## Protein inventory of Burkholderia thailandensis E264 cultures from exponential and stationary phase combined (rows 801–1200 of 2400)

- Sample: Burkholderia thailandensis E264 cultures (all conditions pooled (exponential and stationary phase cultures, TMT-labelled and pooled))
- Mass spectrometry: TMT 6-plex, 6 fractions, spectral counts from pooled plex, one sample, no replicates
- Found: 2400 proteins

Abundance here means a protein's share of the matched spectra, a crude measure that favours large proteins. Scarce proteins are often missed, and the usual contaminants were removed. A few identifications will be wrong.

| Rank | Gene | Description | Amount (ppm) |
| --- | --- | --- | --- |
| 801 | gmd-2 | GDP-mannose 4,6-dehydratase | 360 |
| 802 | BTH_I1942 | DNA-3-methyladenine glycosylase | 360 |
| 803 | BTH_II1955 | Methyl-accepting chemotaxis protein | 360 |
| 804 | BTH_I1267 | ABC_trans_aux domain-containing protein | 360 |
| 805 | recN | DNA repair protein RecN | 360 |
| 806 | BTH_I2470 | Methyl-accepting chemotaxis protein | 360 |
| 807 | BTH_II2125 | Methyl-accepting chemotaxis protein | 360 |
| 808 | murE | UDP-N-acetylmuramoyl-L-alanyl-D-glutamate--2,6-diaminopimelate ligase | 360 |
| 809 | cheB1 | Protein-glutamate methylesterase/protein-glutamine glutaminase 1 | 360 |
| 810 | BTH_I1910 | JmjC domain-containing protein | 360 |
| 811 | BTH_I0352 | Oxidoreductase, short-chain dehydrogenase/reductase family | 360 |
| 812 | BTH_II2166 | Lipoprotein, putative | 360 |
| 813 | murC | UDP-N-acetylmuramate--L-alanine ligase | 360 |
| 814 | hisE | Phosphoribosyl-ATP pyrophosphatase | 340 |
| 815 | mscL | Large-conductance mechanosensitive channel | 340 |
| 816 | BTH_I0543 | Intracellular protease, PfpI family | 340 |
| 817 | BTH_I3181 | Chemotaxis protein CheW | 340 |
| 818 | BTH_I3189 | H-NS histone family protein | 340 |
| 819 | BTH_II0947 | Isovaleryl-CoA dehydrogenase | 340 |
| 820 | BTH_II0949 | Enoyl-CoA hydratase/isomerase family protein | 340 |
| 821 | yfiA | Ribosomal subunit interface protein | 340 |
| 822 | BTH_I2264 | O-phosphoserine phosphohydrolase | 340 |
| 823 | rpmB | Large ribosomal subunit protein bL28 | 340 |
| 824 | BTH_I0892 | Periplasmic heavy metal sensor | 340 |
| 825 | leuB | 3-isopropylmalate dehydrogenase | 340 |
| 826 | BTH_II2147 | L-allo-threonine aldolase | 340 |
| 827 | fliG | Flagellar motor switch protein FliG | 340 |
| 828 | gor | Glutathione reductase | 340 |
| 829 | lptE | LPS-assembly lipoprotein LptE | 340 |
| 830 | BTH_I1466 | Aspartate carbamoyltransferase, 44 kDa non-catalytic chain | 340 |
| 831 | cmk | Cytidylate kinase | 340 |
| 832 | pyrC | Dihydroorotase | 340 |
| 833 | kdpB | Potassium-transporting ATPase ATP-binding subunit | 340 |
| 834 | BTH_I1704 | Molybdopterin molybdenumtransferase | 340 |
| 835 | BTH_I3029 | DD-transpeptidase | 340 |
| 836 | BTH_I0973 | Intracellular PHB depolymerase | 340 |
| 837 | edd | Phosphogluconate dehydratase | 340 |
| 838 | thyA | Thymidylate synthase | 340 |
| 839 | BTH_II0414 | Osmotically inducible protein Y domain protein | 340 |
| 840 | BTH_I1736 | Sigma-54 dependent DNA-binding response regulator | 340 |
| 841 | BTH_I2979 | Periplasmic serine endoprotease DegP-like | 340 |
| 842 | BTH_II1270 | Formylmethanofuran dehydrogenase subunit E domain-containing protein | 340 |
| 843 | hisC-2 | Histidinol-phosphate aminotransferase | 340 |
| 844 | BTH_I2493 | Sodium:dicarboxylate symporter family protein | 340 |
| 845 | glmU | Bifunctional protein GlmU | 340 |
| 846 | BTH_II1686 | AMP-binding domain protein | 340 |
| 847 | BTH_II1069 | Gp28 | 340 |
| 848 | nusG | Transcription termination/antitermination protein NusG | 340 |
| 849 | gspG | Type II secretion system core protein G | 340 |
| 850 | rpsK | Small ribosomal subunit protein uS11 | 340 |
| 851 | BTH_II0924 | Heat shock protein, family | 340 |
| 852 | BTH_I3219 | Chitin binding protein, putative | 340 |
| 853 | BTH_I1992 | Putative 4-hydroxy-4-methyl-2-oxoglutarate aldolase | 340 |
| 854 | BTH_I1337 | WcbD | 340 |
| 855 | BTH_I1259 | NAD(P) transhydrogenase, alpha-1 subunit | 340 |
| 856 | BTH_I1329 | Glycosyltransferase, putative | 340 |
| 857 | BTH_I0852 | Translocation and assembly module TamB C-terminal domain-containing protein | 330 |
| 858 | tdh | L-threonine 3-dehydrogenase | 330 |
| 859 | bipD | Translocator protein BipD | 330 |
| 860 | BTH_II1154 | CoA transferase, CAIB/BAIF family | 330 |
| 861 | thiM | Hydroxyethylthiazole kinase | 330 |
| 862 | fabH | Beta-ketoacyl-[acyl-carrier-protein] synthase III | 330 |
| 863 | BTH_I3022 | Deoxyguanosinetriphosphate triphosphohydrolase-like protein | 330 |
| 864 | ihfB | Integration host factor subunit beta | 330 |
| 865 | BTH_I1958 | Dioxygenase, TauD/TfdA | 330 |
| 866 | BTH_I2880 | Peptidase A2 domain-containing protein | 330 |
| 867 | BTH_I0042 | Type III restriction-modification system, res subunit | 330 |
| 868 | BTH_II1590 | Uncharacterized protein | 330 |
| 869 | BTH_II0516 | Dyp-type peroxidase family protein | 330 |
| 870 | BTH_I0461 | Glycosyl transferase family, helical bundle domain protein | 330 |
| 871 | BTH_I0486 | RNA polymerase sigma-54 factor | 330 |
| 872 | BTH_I2787 | Membrane-bound lytic murein transglycosylase D, putative | 330 |
| 873 | lysA | Diaminopimelate decarboxylase | 330 |
| 874 | BTH_II1770 | Major surface protein 3 | 330 |
| 875 | folE2 | GTP cyclohydrolase FolE2 | 330 |
| 876 | BTH_I2553 | ATPase, AFG1 type | 330 |
| 877 | BTH_I2901 | 3-oxoadipyl-CoA thiolase | 330 |
| 878 | BTH_I1897 | 33 kDa. chaperonin | 330 |
| 879 | BTH_II0501 | Methyl-accepting chemotaxis protein, putative | 330 |
| 880 | dnaG | DNA primase | 330 |
| 881 | trpA | Tryptophan synthase alpha chain | 330 |
| 882 | nadE | Glutamine-dependent NAD(+) synthetase | 330 |
| 883 | BTH_II0676 | Probable transmembrane protein | 330 |
| 884 | BTH_I2188 | Thioredoxin peroxidase | 330 |
| 885 | purE | N5-carboxyaminoimidazole ribonucleotide mutase | 330 |
| 886 | BTH_I0417 | Rhodanese-like domain protein | 330 |
| 887 | BTH_II2183 | DUF1842 domain-containing protein | 330 |
| 888 | BTH_I3153 | Transcriptional regulator, AsnC family | 330 |
| 889 | BTH_I1612 | Adenine deaminase | 330 |
| 890 | ubiG | Ubiquinone biosynthesis O-methyltransferase | 330 |
| 891 | atpA2 | ATP synthase subunit alpha 2 | 330 |
| 892 | BTH_II0498 | Aldehyde dehydrogenase | 330 |
| 893 | BTH_II0670 | Pyruvate dehydrogenase E1 component | 330 |
| 894 | wbpM | Capsular polysaccharide biosynthesis | 330 |
| 895 | BTH_I1471 | dTDP-4-dehydrorhamnose 3,5-epimerase | 330 |
| 896 | BTH_I0574 | APH domain-containing protein | 330 |
| 897 | BTH_II0727 | Patatin-like phospholipase | 330 |
| 898 | BTH_II1415 | GMC family oxidoreductase | 330 |
| 899 | BTH_I0294 | Uncharacterized ACR, COG1565 superfamily | 330 |
| 900 | nuoB | NADH-quinone oxidoreductase subunit B | 330 |
| 901 | BTH_I2678 | Fimbrial assembly chaperone, putative | 310 |
| 902 | BTH_I1773 | Amino acid ABC transporter, ATP-binding protein | 310 |
| 903 | BTH_I1341 | Malonyl CoA-acyl carrier protein transacylase | 310 |
| 904 | BTH_I2636 | Histidine kinase | 310 |
| 905 | rpoS | RNA polymerase sigma factor RpoS | 310 |
| 906 | kynB | Kynurenine formamidase | 310 |
| 907 | BTH_II2205 | Uncharacterized protein | 310 |
| 908 | cysC | Adenylyl-sulfate kinase | 310 |
| 909 | BTH_I2559 | RND efflux system, outer membrane lipoprotein, NodT family | 310 |
| 910 | metN | Methionine import ATP-binding protein MetN | 310 |
| 911 | BTH_I2809 | Heat shock protein, Hsp20 family | 310 |
| 912 | BTH_I2408 | Cobalamin synthesis protein/P47K family protein | 310 |
| 913 | BTH_I2157 | Hydrolase, TatD family | 310 |
| 914 | BTH_II0619 | GatB/Yqey family protein | 310 |
| 915 | BTH_II1305 | Phosphomethylpyrimidine kinase | 310 |
| 916 | BTH_II2315 | Nitroreductase domain-containing protein | 310 |
| 917 | BTH_I0005 | Cobalamin synthesis protein/P47K family protein | 310 |
| 918 | BTH_I0544 | D-serine deaminase | 310 |
| 919 | BTH_I0547 | Endoribonuclease L-PSP, putative | 310 |
| 920 | BTH_I1404 | Alanine--glyoxylate aminotransferase | 310 |
| 921 | BTH_I0738 | 3-hydroxyacyl-CoA dehydrogenase | 310 |
| 922 | BTH_I1924 | Imm52 domain-containing protein | 310 |
| 923 | iscS | Cysteine desulfurase IscS | 310 |
| 924 | BTH_I3001 | Lipoprotein VacJ | 310 |
| 925 | BTH_I0095 | DNA-binding protein | 310 |
| 926 | BTH_II1161 | Transcriptional regulator, LysR family | 310 |
| 927 | trpB | Tryptophan synthase beta chain | 310 |
| 928 | BTH_II0657 | Lyase, putative | 310 |
| 929 | gmk | Guanylate kinase | 310 |
| 930 | BTH_I2714 | DNA-binding protein BprA | 310 |
| 931 | gcvH | Glycine cleavage system H protein | 310 |
| 932 | BTH_I1524 | Serine/threonine dehydratase family protein | 310 |
| 933 | BTH_II2373 | Plasmid replication protein, putative | 310 |
| 934 | BTH_I1420 | D-(-)-3-hydroxybutyrate oligomer hydrolase | 310 |
| 935 | BTH_I2628 | HlyD family secretion protein, putative | 310 |
| 936 | BTH_II1276 | Uncharacterized protein | 310 |
| 937 | BTH_I2705 | Rhs element Vgr protein | 310 |
| 938 | rpmA | Large ribosomal subunit protein bL27 | 310 |
| 939 | BTH_I0487 | Lipopolysaccharide export system ATP-binding protein LptB | 310 |
| 940 | BTH_I0093 | AAA_31 domain-containing protein | 310 |
| 941 | xth-2 | Exodeoxyribonuclease III | 310 |
| 942 | BTH_I1911 | FKBP-type peptidyl-prolyl cis-trans isomerase 2 | 310 |
| 943 | BTH_I2003 | Type-4 uracil-DNA glycosylase | 310 |
| 944 | BTH_II1109 | Choline/carnitine/betaine transporter | 310 |
| 945 | BTH_II2002 | Gp31 | 310 |
| 946 | BTH_I2960 | Type VI secretion system baseplate subunit TssF | 290 |
| 947 | BTH_I1635 | Bifunctional chorismate mutase/prephenate dehydratase | 290 |
| 948 | BTH_I2043 | Putative phosphoenolpyruvate synthase regulatory protein | 290 |
| 949 | xth-1 | Exodeoxyribonuclease III | 290 |
| 950 | pdxH | Pyridoxine/pyridoxamine 5'-phosphate oxidase | 290 |
| 951 | BTH_I2020 | Cell division protein ZipA | 290 |
| 952 | BTH_II1523 | N-ethylmaleimide reductase | 290 |
| 953 | atpD2 | ATP synthase subunit beta 2 | 290 |
| 954 | BTH_I1788 | Ubiquinol oxidase polypeptide II | 290 |
| 955 | BTH_I1701 | RmuC domain protein | 290 |
| 956 | BTH_I1492 | 3-deoxy-D-manno-octulosonic acid transferase | 290 |
| 957 | BTH_I2692 | DUF4123 domain-containing protein | 290 |
| 958 | BTH_II0885 | TetR-family transcriptional regulator | 290 |
| 959 | BTH_II2361 | Phytoene synthase, putative | 290 |
| 960 | BTH_I1836 | Probable Fe(2+)-trafficking protein | 290 |
| 961 | BTH_I2192 | Glycosyl transferase, group 2 family protein | 290 |
| 962 | uppS | Isoprenyl transferase | 290 |
| 963 | BTH_I2976 | Cytochrome b | 290 |
| 964 | BTH_I2387 | Oxidoreductase, short-chain dehydrogenase/reductase family | 290 |
| 965 | BTH_II2321 | Stress response protein | 290 |
| 966 | BTH_II1427 | Bacterial extracellular solute-binding protein, family 5 | 290 |
| 967 | BTH_I0019 | RND efflux system, outer membrane lipoprotein, NodT family subfamily | 290 |
| 968 | BTH_I1015 | Probable transcriptional regulatory protein BTH_I1015 | 290 |
| 969 | BTH_I2467 | SpoVR like family protein | 290 |
| 970 | BTH_I1723 | RNA polymerase sigma factor | 290 |
| 971 | mutL | DNA mismatch repair protein MutL | 290 |
| 972 | ruvB | Holliday junction branch migration complex subunit RuvB | 290 |
| 973 | hemF | Oxygen-dependent coproporphyrinogen-III oxidase | 290 |
| 974 | BTH_I0814 | Sulfite reductase | 290 |
| 975 | BTH_I0722 | N-acetylmuramoyl-L-alanine amidase | 290 |
| 976 | hpnN | Hopanoid transporter HpnN | 290 |
| 977 | paaI | Phenylacetate-CoA oxygenase, PaaI subunit | 290 |
| 978 | BTH_I3036 | Cytochrome c family protein | 290 |
| 979 | hisG | ATP phosphoribosyltransferase | 290 |
| 980 | BTH_I2582 | Ata11 protein | 290 |
| 981 | BTH_I2899 | Enoyl-CoA hydratase/isomerase family protein | 290 |
| 982 | BTH_I0712 | Transcriptional regulator, AsnC family | 290 |
| 983 | BTH_I1402 | D-lactate dehydrogenase | 290 |
| 984 | BTH_I0117 | Gp31 | 290 |
| 985 | BTH_I3103 | Transcriptional regulator, TetR family | 290 |
| 986 | fabV | Enoyl-[acyl-carrier-protein] reductase [NADH] | 290 |
| 987 | BTH_I2306 | Double zinc ribbon family protein | 290 |
| 988 | BTH_I2261 | Beta-ketothiolase | 290 |
| 989 | BTH_II2310 | Pyridine nucleotide-disulphide oxidoreductase family protein | 290 |
| 990 | BTH_II1963 | DNA-directed DNA polymerase | 290 |
| 991 | hflX | GTPase HflX | 290 |
| 992 | murG | UDP-N-acetylglucosamine--N-acetylmuramyl-(pentapeptide) pyrophosphoryl-undecaprenol N-acetylglucosamine transferase | 290 |
| 993 | rsmH | Ribosomal RNA small subunit methyltransferase H | 290 |
| 994 | nadC | Quinolinate phosphoribosyltransferase [decarboxylating] | 290 |
| 995 | cca | Multifunctional CCA protein | 270 |
| 996 | narH-2 | Nitrate reductase, beta subunit | 270 |
| 997 | BTH_I2615 | Acyltransferase family protein | 270 |
| 998 | recJ | Single-stranded-DNA-specific exonuclease RecJ | 270 |
| 999 | BTH_I0134 | Histidine kinase | 270 |
| 1000 | rpoZ | DNA-directed RNA polymerase subunit omega | 270 |
| 1001 | rpsU1 | Small ribosomal subunit protein bS21A | 270 |
| 1002 | hslV | ATP-dependent protease subunit HslV | 270 |
| 1003 | BTH_II1232 | Oligopeptidase A | 270 |
| 1004 | lolA | Outer-membrane lipoprotein carrier protein | 270 |
| 1005 | BTH_II2207 | H-NS histone family protein | 270 |
| 1006 | BTH_I0609 | Cytochrome c4, putative | 270 |
| 1007 | rpmD | Large ribosomal subunit protein uL30 | 270 |
| 1008 | BTH_II0001 | KfrA_N domain-containing protein | 270 |
| 1009 | BTH_I0890 | Amino acid ABC transporter, periplasmic amino acid-binding protein | 270 |
| 1010 | BTH_II1570 | DNA-binding response regulator, LuxR family | 270 |
| 1011 | BTH_II0438 | RND efflux system, cytoplasmic membrane extrusion protein | 270 |
| 1012 | BTH_I2282 | Metallo-beta-lactamase family protein | 270 |
| 1013 | BTH_II0590 | Transcriptional regulator ModE | 270 |
| 1014 | minC | Probable septum site-determining protein MinC | 270 |
| 1015 | BTH_I1781 | Glutathione S-transferase, putative | 270 |
| 1016 | BTH_I2036 | Outer membrane protein, OmpH/HlpA family | 270 |
| 1017 | BTH_I2299 | Transcriptional regulator, LacI family | 270 |
| 1018 | BTH_I2704 | DUF4123 domain-containing protein | 270 |
| 1019 | rpe | Ribulose-phosphate 3-epimerase | 270 |
| 1020 | trpC | Indole-3-glycerol phosphate synthase | 270 |
| 1021 | uvrB | UvrABC system protein B | 270 |
| 1022 | BTH_II0083 | Acetyltransferase, GNAT family | 270 |
| 1023 | BTH_II0718 | Uncharacterized protein | 270 |
| 1024 | BTH_I0085 | Methylated-DNA--[protein]-cysteine S-methyltransferase | 270 |
| 1025 | BTH_II1990 | Uncharacterized protein | 270 |
| 1026 | BTH_I1107 | Outer membrane porin OpcP | 270 |
| 1027 | BTH_I1228 | Glutamate/aspartate ABC transporter, ATP-binding protein | 270 |
| 1028 | BTH_I1528 | Aminotransferase | 270 |
| 1029 | BTH_I2167 | LysM domain protein | 270 |
| 1030 | BTH_I2402 | Glycosyl hydrolase, family 18 | 270 |
| 1031 | aroC | Chorismate synthase | 270 |
| 1032 | gcvT | Aminomethyltransferase | 270 |
| 1033 | BTH_I3335 | Adenylate cyclase | 270 |
| 1034 | BTH_I0675 | Periplasmic serine endoprotease DegP-like | 270 |
| 1035 | BTH_I1561 | Cell division protein FtsK | 270 |
| 1036 | BTH_II1925 | Chitin binding domain protein | 270 |
| 1037 | BTH_II1289 | HTH marR-type domain-containing protein | 270 |
| 1038 | BTH_I2866 | HlyD family secretion protein | 270 |
| 1039 | serA | D-3-phosphoglycerate dehydrogenase | 270 |
| 1040 | BTH_I3039 | Protein-disulfide reductase | 270 |
| 1041 | BTH_II1507 | Putative NADH dehydrogenase/NAD(P)H nitroreductase BTH_II1507 | 270 |
| 1042 | BTH_I0102 | DEAD/DEAH box helicase:Helicase, C-terminal | 270 |
| 1043 | BTH_I1957 | Sulfotransferase family protein | 270 |
| 1044 | ribA | GTP cyclohydrolase-2 | 270 |
| 1045 | BTH_I2975 | Cytochrome c1 | 270 |
| 1046 | rpsL | Small ribosomal subunit protein uS12 | 270 |
| 1047 | BTH_I1981 | ABC transporter, ATP-binding protein | 270 |
| 1048 | BTH_II0948 | Carboxyl transferase domain protein | 270 |
| 1049 | trhO | tRNA uridine(34) hydroxylase | 270 |
| 1050 | trpD | Anthranilate phosphoribosyltransferase | 260 |
| 1051 | BTH_I2490 | Oxidoreductase, aldo/keto reductase family | 260 |
| 1052 | BTH_II1933 | 3-ketoacyl-ACP synthase | 260 |
| 1053 | BTH_II0684 | Sporulation related repeat family | 260 |
| 1054 | amn | AMP nucleosidase | 260 |
| 1055 | lpxA | Acyl-[acyl-carrier-protein]--UDP-N-acetylglucosamine O-acyltransferase | 260 |
| 1056 | BTH_I2034 | Zinc metalloprotease | 260 |
| 1057 | BTH_II2001 | Gp30 | 260 |
| 1058 | BTH_I2684 | Major facilitator family transporter | 260 |
| 1059 | BTH_I0515 | ABC transporter ATPase | 260 |
| 1060 | BTH_I0460 | Acetyltransferase, GNAT family | 260 |
| 1061 | BTH_II2318 | Nitroreductase domain-containing protein | 260 |
| 1062 | BTH_II1992 | Uncharacterized protein | 260 |
| 1063 | BTH_I1459 | Phosphomethylpyrimidine kinase ThiD, putative | 260 |
| 1064 | BTH_I0017 | General secretion pathway protein M | 260 |
| 1065 | def-1 | Peptide deformylase | 260 |
| 1066 | BTH_I2602 | DUF1641 domain-containing protein | 260 |
| 1067 | ubiU | Ubiquinone biosynthesis protein UbiU | 260 |
| 1068 | glyQ | Glycine--tRNA ligase alpha subunit | 260 |
| 1069 | BTH_I0008 | Type II secretion system protein E | 260 |
| 1070 | glsA | Glutaminase | 260 |
| 1071 | gpsA | Glycerol-3-phosphate dehydrogenase [NAD(P)+] | 260 |
| 1072 | BTH_II2242 | Glycosyl transferase, group 2 family protein | 260 |
| 1073 | BTH_I0235 | Glutathione S-transferase, N-terminal domain protein | 260 |
| 1074 | BTH_II0547 | Exopolysaccharide tyrosine-protein kinase, putative | 260 |
| 1075 | BTH_I2662 | CAIB/BAIF family protein | 260 |
| 1076 | recD | RecBCD enzyme subunit RecD | 260 |
| 1077 | BTH_I0284 | LemA family protein | 260 |
| 1078 | BTH_II1433 | Pentapeptide repeat-containing protein | 260 |
| 1079 | BTH_I0517 | Uncharacterized domain protein | 260 |
| 1080 | BTH_I0309 | AsnC family regulatory protein | 260 |
| 1081 | BTH_I0669 | Threonylcarbamoyl-AMP synthase | 260 |
| 1082 | BTH_I1969 | Kinase, putative | 260 |
| 1083 | BTH_I1144 | Lipoprotein, putative | 260 |
| 1084 | hmgA | Homogentisate 1,2-dioxygenase | 260 |
| 1085 | BTH_I1556 | Maltose ABC transporter, ATP-binding protein, putative | 260 |
| 1086 | pncB | Nicotinate phosphoribosyltransferase | 260 |
| 1087 | BTH_I2317 | Regulatory protein nosR, putative | 260 |
| 1088 | BTH_I2560 | Multidrug resistance protein | 260 |
| 1089 | hisB | Imidazoleglycerol-phosphate dehydratase | 260 |
| 1090 | BTH_I1978 | ABC transporter, periplasmic substrate-binding protein | 260 |
| 1091 | BTH_II1248 | Sensory box histidine kinase/response regulator | 260 |
| 1092 | BTH_I2418 | Peptide synthetase-like protein | 260 |
| 1093 | BTH_I1256 | Glutamate synthase domain protein | 260 |
| 1094 | recQ | DNA helicase | 260 |
| 1095 | selB | SelB translation factor | 260 |
| 1096 | BTH_I0123 | Glyoxylate reductase | 260 |
| 1097 | fxbA | Ferric exochelin biosynthesis | 260 |
| 1098 | BTH_II0207 | Methyltransferase | 260 |
| 1099 | BTH_I2905 | Murein hydrolase A | 260 |
| 1100 | BTH_II1076 | Rhamnosyltransferase I, subunit B | 260 |
| 1101 | BTH_II1226 | Peptide synthetase, putative | 260 |
| 1102 | BTH_II0497 | Acetolactate synthase, putative | 260 |
| 1103 | BTH_I0169 | PUA domain-containing protein | 260 |
| 1104 | BTH_I0974 | Glycosyl hydrolase, family 15 | 260 |
| 1105 | BTH_I2824 | GGDEF domain protein | 260 |
| 1106 | BTH_II0584 | CBS domain protein | 240 |
| 1107 | BTH_II0611 | Iron-sulfur cluster-binding protein, rieske family | 240 |
| 1108 | BTH_II2099 | AMP-binding domain protein | 240 |
| 1109 | BTH_I1019 | Quinone oxidoreductase | 240 |
| 1110 | BTH_I3136 | AAA domain-containing protein | 240 |
| 1111 | nusB | Transcription antitermination protein NusB | 240 |
| 1112 | trmB | tRNA (guanine-N(7)-)-methyltransferase | 240 |
| 1113 | BTH_I1842 | Molybdopterin-binding protein | 240 |
| 1114 | radA | DNA repair protein RadA | 240 |
| 1115 | mltG | Endolytic murein transglycosylase | 240 |
| 1116 | BTH_I3339 | DNA-binding response regulator | 240 |
| 1117 | BTH_I2861 | NAD(P)-bd_dom domain-containing protein | 240 |
| 1118 | astE | Succinylglutamate desuccinylase | 240 |
| 1119 | queF | NADPH-dependent 7-cyano-7-deazaguanine reductase | 240 |
| 1120 | BTH_I3173 | Lipoprotein, putative | 240 |
| 1121 | mraZ | Transcriptional regulator MraZ | 240 |
| 1122 | BTH_I0152 | Alcohol dehydrogenase, zinc-containing | 240 |
| 1123 | BTH_I0314 | 2-hydroxyacid dehydrogenase | 240 |
| 1124 | bioB | Biotin synthase | 240 |
| 1125 | maiA | Maleylacetoacetate isomerase | 240 |
| 1126 | BTH_I0567 | Enoyl-CoA hydratase/isomerase family protein | 240 |
| 1127 | BTH_I0849 | Segregation and condensation protein A | 240 |
| 1128 | BTH_I1025 | DNA-binding response regulator KdpE | 240 |
| 1129 | BTH_I2289 | Efflux transporter, RND family, MFP subunit | 240 |
| 1130 | BTH_I2517 | N-acetylmuramoyl-L-alanine amidase domain protein | 240 |
| 1131 | BTH_I0976 | Cell division protein FtsK | 240 |
| 1132 | BTH_I0900 | Trehalose-6-phosphate synthase | 240 |
| 1133 | BTH_I0877 | Aldehyde dehydrogenase family protein | 240 |
| 1134 | BTH_II0041 | Serine O-acetyltransferase | 240 |
| 1135 | BTH_I0883 | Nitrogen regulatory protein P-II | 240 |
| 1136 | nuoH | NADH-quinone oxidoreductase subunit H | 240 |
| 1137 | asnB-2 | Asparagine synthase (Glutamine-hydrolyzing) | 240 |
| 1138 | ilvE-2 | Branched-chain-amino-acid aminotransferase | 240 |
| 1139 | BTH_II2177 | N-acylglucosamine 2-epimerase (GlcNAc 2-epimerase) superfamily | 240 |
| 1140 | BTH_I0967 | Cytochrome c family protein | 240 |
| 1141 | ispH-2 | 4-hydroxy-3-methylbut-2-enyl diphosphate reductase | 240 |
| 1142 | BTH_II2317 | CBS domain protein | 240 |
| 1143 | BTH_I0583 | D,D-heptose 1,7-bisphosphate phosphatase | 240 |
| 1144 | BTH_I0587 | Magnesium and cobalt efflux protein CorC | 240 |
| 1145 | lpxK | Tetraacyldisaccharide 4'-kinase | 240 |
| 1146 | coaBC | Coenzyme A biosynthesis bifunctional protein CoaBC | 240 |
| 1147 | BTH_I1332 | GDP-6-deoxy-D-lyxo-4-hexulose reductase, putative | 240 |
| 1148 | BTH_II1163 | N-carbamyl-L-amino acid amidohydrolase | 240 |
| 1149 | BTH_I1643 | D-glycero-D-manno-heptose 1-phosphate synthase | 240 |
| 1150 | BTH_I1253 | 2-octaprenyl-6-methoxyphenol hydroxylase | 240 |
| 1151 | dcd | dCTP deaminase | 240 |
| 1152 | BTH_I0857 | OmpA family protein | 240 |
| 1153 | BTH_I0832 | Cell division protein ZapA | 240 |
| 1154 | BTH_II2133 | Succinylglutamate desuccinylase / Aspartoacylase family superfamily | 240 |
| 1155 | BTH_II1706 | Radical SAM domain protein protein | 240 |
| 1156 | BTH_II2294 | 2-hydroxy-3-oxopropionate reductase | 240 |
| 1157 | BTH_II1578 | Microbial collagenase | 240 |
| 1158 | BTH_I0894 | Histidine kinase | 240 |
| 1159 | alc | Probable allantoicase | 240 |
| 1160 | BTH_I2152 | Glycine cleavage T-protein (Aminomethyl transferase) superfamily | 240 |
| 1161 | BTH_I2475 | Binding protein component of ABC ribose transporter | 240 |
| 1162 | BTH_I3257 | Oxidoreductase, Gfo/Idh/MocA family | 240 |
| 1163 | BTH_I2708 | Type VI secretion system baseplate subunit TssF | 240 |
| 1164 | BTH_II1791 | Macrolide efflux protein MacA | 240 |
| 1165 | BTH_I1709 | Haloacid dehalogenase-like hydrolase | 240 |
| 1166 | BTH_I1017 | Oxidoreductase, short chain dehydrogenase/reductase family family | 240 |
| 1167 | BTH_I1615 | Amidase family protein | 240 |
| 1168 | BTH_II0069 | Cation efflux family protein | 240 |
| 1169 | nagZ | Beta-hexosaminidase | 240 |
| 1170 | BTH_I1266 | Membrane protein, putative | 240 |
| 1171 | glk | Bifunctional protein glk | 240 |
| 1172 | BTH_I1080 | MoaC domain protein | 220 |
| 1173 | BTH_II1091 | S-adenosyl-L-methionine-dependent methyltransferase | 220 |
| 1174 | BTH_II1717 | Enoyl-CoA hydratase/isomerase family protein | 220 |
| 1175 | selD | Selenide, water dikinase | 220 |
| 1176 | BTH_II2336 | Toluene tolerance, Ttg2 superfamily | 220 |
| 1177 | BTH_I0325 | Sulfate ABC transporter, periplasmic sulfate-binding protein | 220 |
| 1178 | murB | UDP-N-acetylenolpyruvoylglucosamine reductase | 220 |
| 1179 | rep | ATP-dependent DNA helicase Rep | 220 |
| 1180 | rsmG | Ribosomal RNA small subunit methyltransferase G | 220 |
| 1181 | BTH_I1378 | Oxidoreductase, short-chain dehydrogenase/reductase family | 220 |
| 1182 | ubiD | 3-octaprenyl-4-hydroxybenzoate carboxy-lyase | 220 |
| 1183 | BTH_I2667 | 17kDa_Anti_2 domain-containing protein | 220 |
| 1184 | BTH_I2618 | UPF0761 membrane protein BTH_I2618 | 220 |
| 1185 | BTH_I2588 | Transcriptional regulator, merR family | 220 |
| 1186 | BTH_I2508 | Pyrophosphatase, MutT/nudix family | 220 |
| 1187 | tmk | Thymidylate kinase | 220 |
| 1188 | BTH_I1926 | Uncharacterized protein | 220 |
| 1189 | sufC | FeS assembly ATPase SufC | 220 |
| 1190 | BTH_I1385 | DUF3318 domain-containing protein | 220 |
| 1191 | BTH_I1226 | ABC transmembrane type-1 domain-containing protein | 220 |
| 1192 | cobN | Cobaltochelatase, CobN subunit | 220 |
| 1193 | BTH_I2288 | AcrB/AcrD/AcrF family protein | 220 |
| 1194 | BTH_I1310 | Chorismate binding enzyme | 220 |
| 1195 | BTH_I1789 | Hemerythrin domain-containing protein | 220 |
| 1196 | BTH_I0775 | Fatty acid desaturase family protein | 220 |
| 1197 | BTH_II1799 | Enoyl-CoA hydratase/isomerase family protein | 220 |
| 1198 | BTH_II1414 | Cytochrome c family protein | 220 |
| 1199 | thrB | Homoserine kinase | 220 |
| 1200 | BTH_II0589 | CHAD domain family | 220 |